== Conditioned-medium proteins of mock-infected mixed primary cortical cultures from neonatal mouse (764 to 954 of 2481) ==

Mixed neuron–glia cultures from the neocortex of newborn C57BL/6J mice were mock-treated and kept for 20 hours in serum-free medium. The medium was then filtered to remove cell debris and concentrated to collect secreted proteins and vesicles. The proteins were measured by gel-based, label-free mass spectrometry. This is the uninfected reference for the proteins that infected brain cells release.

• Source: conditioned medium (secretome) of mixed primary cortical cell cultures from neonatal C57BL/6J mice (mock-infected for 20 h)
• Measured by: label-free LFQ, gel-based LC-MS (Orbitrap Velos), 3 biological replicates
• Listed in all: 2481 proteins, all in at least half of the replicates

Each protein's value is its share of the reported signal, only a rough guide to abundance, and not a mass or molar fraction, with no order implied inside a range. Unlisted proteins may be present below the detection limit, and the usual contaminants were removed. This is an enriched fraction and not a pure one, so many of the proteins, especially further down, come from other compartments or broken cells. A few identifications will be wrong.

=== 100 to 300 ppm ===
• Acat1, Acetyl-CoA acetyltransferase, mitochondrial	annotated in: mitochondrion
• Actl6a, Actin-like protein 6A	annotated in: nucleus
• Acyp1, Acylphosphatase-1
• Amph, Amphiphysin	annotated in: cytoplasmic vesicle and secretory vesicle
• Apeh, Acylamino-acid-releasing enzyme	annotated in: cytoplasm
• Arpc1a, Actin-related protein 2/3 complex subunit 1A	annotated in: cytoplasm and cytoskeleton
• Atox1, Copper transport protein ATOX1
• Atp1a2, Sodium/potassium-transporting ATPase subunit alpha-2	annotated in: membrane and cell membrane
• Atp5if1, ATPase inhibitor, mitochondrial	annotated in: mitochondrion
• Atp6v1g1, V-type proton ATPase subunit G 1	annotated in: apical cell membrane
• Atp6v1h, V-type proton ATPase subunit H	annotated in: cytoplasmic vesicle and clathrin-coated vesicle membrane
• Bcan, Brevican core protein	annotated in: secreted and extracellular space
• Cd9, CD9 antigen	annotated in: cell membrane and membrane
• Cdc42, Cell division control protein 42 homolog	annotated in: cell membrane and midbody
• Cnn3, Calponin-3
• Col11a1, Collagen alpha-1(XI) chain	annotated in: secreted and extracellular space
• Copb2, Coatomer subunit beta'	annotated in: cytoplasm and cytosol
• Cops6, COP9 signalosome complex subunit 6	annotated in: cytoplasm and nucleus
• Cops7a, COP9 signalosome complex subunit 7a	annotated in: cytoplasm and nucleus
• Cpped1, Serine/threonine-protein phosphatase CPPED1	annotated in: cytoplasm
• Crip2, Cysteine-rich protein 2
• Crym, Ketimine reductase mu-crystallin	annotated in: cytoplasm
• Csnk2a1, Casein kinase II subunit alpha	annotated in: nucleus
• Cspg4, Chondroitin sulfate proteoglycan 4	annotated in: cell membrane and apical cell membrane
• Ctnnb1, Catenin beta-1	annotated in: cytoplasm and nucleus
• Ctsa, Lysosomal protective protein	annotated in: lysosome
• Dctn3, Dynactin subunit 3	annotated in: cytoplasm and cytoskeleton
• Dhfr, Dihydrofolate reductase	annotated in: mitochondrion and cytoplasm
• Dnajc9, DnaJ homolog subfamily C member 9	annotated in: nucleus and cytoplasm
• Dnm2, Dynamin-2	annotated in: cytoplasm and cytoskeleton
• Drg1, Developmentally-regulated GTP-binding protein 1	annotated in: nucleus and cytoplasm
• Dtd1, D-aminoacyl-tRNA deacylase 1	annotated in: nucleus and cytoplasm
• Dync1i2, Cytoplasmic dynein 1 intermediate chain 2	annotated in: cytoplasm and cytoskeleton
• Dynlrb1, Dynein light chain roadblock-type 1	annotated in: cytoplasm and cytoskeleton
• Edf1, Endothelial differentiation-related factor 1	annotated in: cytoplasm and nucleus
• Eea1, Early endosome antigen 1	annotated in: cytoplasm and early endosome membrane
• Eif2a, Eukaryotic translation initiation factor 2A
• Eif3e, Eukaryotic translation initiation factor 3 subunit E	annotated in: cytoplasm and nucleus
• Eif3k, Eukaryotic translation initiation factor 3 subunit K	annotated in: nucleus and cytoplasm
• Eif3l, Eukaryotic translation initiation factor 3 subunit L	annotated in: cytoplasm
• Eif4g2, Eukaryotic translation initiation factor 4 gamma 2
• Enoph1, Enolase-phosphatase E1	annotated in: cytoplasm and nucleus
• Enpp2, Autotaxin	annotated in: secreted
• Ewsr1, RNA-binding protein EWS	annotated in: nucleus and cytoplasm
• Fabp3, Fatty acid-binding protein, heart	annotated in: cytoplasm
• Fam3c, Protein FAM3C	annotated in: secreted and cytoplasmic vesicle
• Fbln1, Fibulin-1	annotated in: secreted and extracellular space
• Fbxo2, F-box only protein 2	annotated in: cytoplasm and microsome membrane
• Fhl1, Four and a half LIM domains protein 1	annotated in: cytoplasm and nucleus
• Flnc, Filamin-C	annotated in: cytoplasm and membrane
• Gdap1l1, Ganglioside-induced differentiation-associated protein 1-like 1
• Gnb1, Guanine nucleotide-binding protein G(I)/G(S)/G(T) subunit beta-1
• Gpc1, Glypican-1	annotated in: cell membrane and endosome
• Gphn, Gephyrin	annotated in: postsynaptic cell membrane and cell membrane
• Gps1, COP9 signalosome complex subunit 1	annotated in: cytoplasm and nucleus
• H1-3, Histone H1.3	annotated in: nucleus and chromosome
• Hmga1, High mobility group protein HMG-I/HMG-Y	annotated in: nucleus and chromosome
• Hnrnph3, Heterogeneous nuclear ribonucleoprotein H3
• Hnrnpm, Heterogeneous nuclear ribonucleoprotein M	annotated in: nucleus
• Hspa4l, Heat shock 70 kDa protein 4L	annotated in: cytoplasm and nucleus
• Hspa9, Stress-70 protein, mitochondrial	annotated in: mitochondrion and nucleus
• Igfbp4, Insulin-like growth factor-binding protein 4	annotated in: secreted
• Kctd12, BTB/POZ domain-containing protein KCTD12	annotated in: presynaptic cell membrane and postsynaptic cell membrane
• Kif5b, Kinesin-1 heavy chain	annotated in: cytoplasm and cytoskeleton
• Kpna3, Importin subunit alpha-4	annotated in: cytoplasm and nucleus
• L1cam, Neural cell adhesion molecule L1	annotated in: cell membrane and cell projection
• Lamc1, Laminin subunit gamma-1	annotated in: secreted and extracellular space
• Lamp1, Lysosome-associated membrane glycoprotein 1	annotated in: lysosome and endosome membrane
• Lfng, Beta-1,3-N-acetylglucosaminyltransferase lunatic fringe	annotated in: Golgi
• Lgmn, Legumain	annotated in: lysosome
• Lsm3, U6 snRNA-associated Sm-like protein LSm3	annotated in: nucleus
• Lsm8, U6 snRNA-associated Sm-like protein LSm8	annotated in: nucleus
• Lzic, Protein LZIC
• Macroh2a1, Core histone macro-H2A.1	annotated in: nucleus and chromosome
• Macroh2a2, Core histone macro-H2A.2	annotated in: nucleus and chromosome
• Man2b2, Epididymis-specific alpha-mannosidase	annotated in: secreted
• Map1lc3a, Microtubule-associated protein 1 light chain 3 alpha	annotated in: endomembrane system and cytoplasmic vesicle
• Mthfd1, C-1-tetrahydrofolate synthase, cytoplasmic	annotated in: cytoplasm
• Myl12b, Myosin regulatory light chain 12B
• Nampt, Nicotinamide phosphoribosyltransferase	annotated in: nucleus and cytoplasm
• Ndufv2, NADH dehydrogenase [ubiquinone] flavoprotein 2, mitochondrial	annotated in: mitochondrion
• Negr1, Neuronal growth regulator 1	annotated in: cell membrane
• Nid2, Nidogen-2	annotated in: secreted and extracellular space
• Nif3l1, NIF3-like protein 1	annotated in: cytoplasm and nucleus
• Nipsnap3b, Protein NipSnap homolog 3B	annotated in: cytoplasm and cytosol
• Npl, N-acetylneuraminate lyase	annotated in: cytoplasm
• Nqo2, Ribosyldihydronicotinamide dehydrogenase [quinone]	annotated in: cytoplasm
• Nrxn3, Neurexin-3	annotated in: presynaptic cell membrane
• Ola1, Obg-like ATPase 1	annotated in: cytoplasm and nucleus
• Olfm1, Noelin	annotated in: secreted and synapse
• Paics, Bifunctional phosphoribosylaminoimidazole carboxylase/phosphoribosylaminoimidazole succinocarboxamide synthetase
• Pcdh1, Protocadherin 1
• Pdcd6ip, Programmed cell death 6-interacting protein	annotated in: cytoplasm and cytosol
• Pdlim5, PDZ and LIM domain protein 5	annotated in: postsynaptic density and presynapse
• Pfdn4, Prefoldin subunit 4
• Pitpnb, Phosphatidylinositol transfer protein beta isoform	annotated in: Golgi and endoplasmic reticulum
• Plaa, Phospholipase A-2-activating protein	annotated in: nucleus and cytoplasm
• Pltp, Phospholipid transfer protein	annotated in: secreted and nucleus
• Ppih, Peptidyl-prolyl cis-trans isomerase H	annotated in: nucleus and cytoplasm
• Ppme1, Protein phosphatase methylesterase 1
• Ppp3ca, Protein phosphatase 3 catalytic subunit alpha	annotated in: cytoplasm and cell membrane
• Prkar2b, cAMP-dependent protein kinase type II-beta regulatory subunit	annotated in: cytoplasm and cell membrane
• Prnp, Major prion protein	annotated in: cell membrane and Golgi
• Psmc2, 26S proteasome regulatory subunit 7	annotated in: cytoplasm
• Psmd7, 26S proteasome non-ATPase regulatory subunit 7
• Psmd9, 26S proteasome non-ATPase regulatory subunit 9
• Pspc1, Paraspeckle component 1	annotated in: nucleus and nucleolus
• Ptprk, Receptor-type tyrosine-protein phosphatase kappa	annotated in: membrane
• Pycr3, Pyrroline-5-carboxylate reductase 3	annotated in: cytoplasm
• Rab6a, Ras-related protein Rab-6A	annotated in: Golgi and cytoplasmic vesicle
• Rarres2, Retinoic acid receptor responder protein 2	annotated in: secreted
• Rbp1, Retinol-binding protein 1	annotated in: cytoplasm and lipid droplet
• Rpl17, Large ribosomal subunit protein uL22	annotated in: cytoplasm
• Rpl18, Large ribosomal subunit protein eL18	annotated in: cytoplasm and cytosol
• Rpl18a, Large ribosomal subunit protein eL20	annotated in: cytoplasm
• Rpl19, Large ribosomal subunit protein eL19	annotated in: cytoplasm
• Rpl21, Large ribosomal subunit protein eL21	annotated in: cytoplasm and cytosol
• Rpl30, Large ribosomal subunit protein eL30	annotated in: cytoplasm
• Rpl4, Large ribosomal subunit protein uL4	annotated in: cytoplasm
• Rps17, Small ribosomal subunit protein eS17	annotated in: cytoplasm and nucleus
• Rps23, Small ribosomal subunit protein uS12	annotated in: cytoplasm and cytosol
• Rps9, Small ribosomal subunit protein uS4	annotated in: cytoplasm and nucleus
• RTRAF, RNA transcription, translation and transport factor protein	annotated in: nucleus and cytoplasm
• Ruvbl1, RuvB-like 1	annotated in: nucleus and nucleoplasm
• Ruvbl2, RuvB-like 2	annotated in: nucleus and nucleoplasm
• Safb, Scaffold attachment factor B1	annotated in: nucleus
• Sema7a, Semaphorin-7A	annotated in: cell membrane
• Septin3, Neuronal-specific septin-3	annotated in: cytoplasm and cytoskeleton
• Serpinb6, Serpin B6	annotated in: cytoplasm
• Sez6l, Seizure 6-like protein	annotated in: cell membrane and endoplasmic reticulum
• Sgta, Small glutamine-rich tetratricopeptide repeat-containing protein alpha	annotated in: cytoplasm and nucleus
• Sirt2, NAD-dependent protein deacetylase sirtuin-2	annotated in: nucleus and cytoplasm
• Smc1a, Structural maintenance of chromosomes protein 1A	annotated in: nucleus and chromosome
• Snx12, Sorting nexin-12	annotated in: membrane
• Sptbn2, Spectrin beta chain
• Sri, Sorcin	annotated in: cytoplasm and sarcoplasmic reticulum membrane
• Stx7, Syntaxin-7	annotated in: early endosome membrane
• Tbcb, Tubulin-folding cofactor B	annotated in: cytoplasm and cytoskeleton
• Tmem132a, Transmembrane protein 132A	annotated in: Golgi and endoplasmic reticulum
• Tmod2, Tropomodulin-2	annotated in: cytoplasm and cytoskeleton
• Tollip, Toll-interacting protein	annotated in: cytoplasm and endosome
• Top1, DNA topoisomerase 1	annotated in: nucleus and nucleolus
• Tppp3, Tubulin polymerization-promoting protein family member 3	annotated in: cytoplasm and cytoskeleton
• Tsg101, Tumor susceptibility gene 101 protein	annotated in: cytoplasm and early endosome membrane
• Txndc12, Thioredoxin domain-containing protein 12	annotated in: endoplasmic reticulum
• Txndc16, Thioredoxin domain-containing protein 16	annotated in: secreted and endoplasmic reticulum
• Txndc17, Thioredoxin domain-containing protein 17	annotated in: cytoplasm
• Ube2v1, Ubiquitin-conjugating enzyme E2 variant 1	annotated in: nucleus
• Ufc1, Ubiquitin-fold modifier-conjugating enzyme 1
• Uggt1, UDP-glucose:glycoprotein glucosyltransferase 1	annotated in: endoplasmic reticulum
• Vat1, Synaptic vesicle membrane protein VAT-1 homolog	annotated in: cytoplasm and mitochondrion
• Vbp1, Prefoldin subunit 3	annotated in: cytoplasm and nucleus
• Vps29, Vacuolar protein sorting-associated protein 29	annotated in: cytoplasm and membrane
• Wbp2, WW domain-binding protein 2	annotated in: cytoplasm and nucleus
• Yars1, Tyrosine--tRNA ligase, cytoplasmic	annotated in: cytoplasm and nucleus

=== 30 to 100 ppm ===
• Abracl, Costars family protein ABRACL
• Arhgdib, Rho GDP-dissociation inhibitor 2	annotated in: cytoplasm and cytosol
• Clip2, CAP-Gly domain-containing linker protein 2	annotated in: cytoplasm and cytoskeleton
• Clta, Clathrin light chain A	annotated in: cytoplasmic vesicle membrane and membrane
• Cops8, COP9 signalosome complex subunit 8	annotated in: cytoplasm and nucleus
• Ctso, Cathepsin O	annotated in: lysosome
• Cul3, Cullin-3	annotated in: nucleus and Golgi
• G6pdx, Glucose-6-phosphate 1-dehydrogenase X	annotated in: cytoplasm and cytosol
• Gclm, Glutamate--cysteine ligase regulatory subunit
• Hcfc1, Host cell factor 1	annotated in: nucleus and cytoplasm
• Inpp1, Inositol polyphosphate 1-phosphatase
• Islr, Immunoglobulin superfamily containing leucine-rich repeat protein	annotated in: secreted
• Itm2b, Integral membrane protein 2B	annotated in: Golgi and cell membrane
• Kif5c, Kinesin heavy chain isoform 5C	annotated in: cytoplasm and cytoskeleton
• Myg1, MYG1 exonuclease	annotated in: nucleus and nucleoplasm
• Napa, Alpha-soluble NSF attachment protein	annotated in: cell membrane
• Pbk, Lymphokine-activated killer T-cell-originated protein kinase
• Pdcd5, Programmed cell death protein 5
• Polr2h, DNA-directed RNA polymerases I, II, and III subunit RPABC3	annotated in: nucleus and nucleolus
• Ppp1cb, Serine/threonine-protein phosphatase PP1-beta catalytic subunit	annotated in: cytoplasm and nucleus
• Prpf8, Pre-mRNA-processing-splicing factor 8	annotated in: nucleus
• Pxdn, Peroxidasin homolog	annotated in: secreted and extracellular space
• Ranbp3, Ran-binding protein 3	annotated in: cytoplasm and nucleus
• Rbbp7, Histone-binding protein RBBP7	annotated in: nucleus
• Rbbp9, Serine hydrolase RBBP9
• Rrbp1, Ribosome-binding protein 1	annotated in: endoplasmic reticulum
• Septin5, Septin-5	annotated in: cytoplasm and cytoskeleton
• Smc3, Structural maintenance of chromosomes protein 3	annotated in: nucleus and chromosome
• Snrpg, Small nuclear ribonucleoprotein G	annotated in: cytoplasm and cytosol
• Sord, Sorbitol dehydrogenase	annotated in: mitochondrion and cell projection
• Spock2, Testican-2	annotated in: secreted and extracellular space
• Tceal5, Transcription elongation factor A protein-like 5	annotated in: nucleus
• Trappc3, Trafficking protein particle complex subunit 3	annotated in: Golgi and endoplasmic reticulum
• Usp8, Ubiquitin carboxyl-terminal hydrolase 8	annotated in: cytoplasm and nucleus
• Wars1, Tryptophan--tRNA ligase, cytoplasmic	annotated in: cytoplasm
• Xrn2, 5'-3' exoribonuclease 2	annotated in: nucleus and nucleolus